## Mus musculus Lgi4 – Leucine-rich repeat LGI family member 4

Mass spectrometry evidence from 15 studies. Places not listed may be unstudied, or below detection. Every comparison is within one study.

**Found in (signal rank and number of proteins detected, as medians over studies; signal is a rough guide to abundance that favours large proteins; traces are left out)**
• cerebellum [#2100 of 5500 (3 studies, 2000 to 2600)]
• hypothalamus [#4000 of 6300 (1 study)]
• brain [#4600 of 7500 (7 studies, 680 to 5400)]
• thalamus [#5000 of 8800 (1 study)]
• hippocampus [#5700 of 8400 (1 study)]

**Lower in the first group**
• oxaliplatin (25 uM, 48 h) vs vehicle — cultured dorsal root ganglion explants of adult wild-type mice — 1.6-fold (n=4)

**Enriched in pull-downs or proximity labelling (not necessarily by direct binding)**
• photosensitizer compound 2 vs control compound — cerebellum homogenates of 5-week-old mice — 11-fold (n=3)

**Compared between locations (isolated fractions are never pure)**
• isolated brain endothelial cells vs full brain tissue — Mus musculus — quantified only in Full brain (n=4)